# Gallus gallus SPAST, Spastin [Q5ZK92]

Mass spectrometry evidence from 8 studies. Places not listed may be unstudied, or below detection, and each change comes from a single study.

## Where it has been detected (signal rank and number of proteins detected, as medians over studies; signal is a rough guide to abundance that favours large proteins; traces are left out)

* brain — #1700 of 6300 (1 study)
* bursa of Fabricius (Gallus gallus with Reticuloendotheliosis virus) — #1600 of 5600 (1 study)
* chondrogenic micromass culture — #1700 of 5900 (1 study)
* DF-1 cells (Gallus gallus with Infectious bursal disease virus) — #1200 of 2900 (1 study)
* DF-1 cells — #1800 of 2800 (1 study)
* midbrain — #2800 of 5800 (1 study)
* DT40 cells — #2700 of 5100 (2 studies, 2600 to 2900)
* liver — #3000 of 5300 (1 study)

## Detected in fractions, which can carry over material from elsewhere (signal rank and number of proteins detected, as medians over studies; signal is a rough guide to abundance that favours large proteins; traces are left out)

* DT40 cells, chromatin — #1600 of 5700 (1 study)

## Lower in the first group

* day 6 vs day 1 of chondrogenic culture, in chondrogenic micromass cultures from chicken embryonic limb bud chondroprogenitor cells: 2.8x (n=3)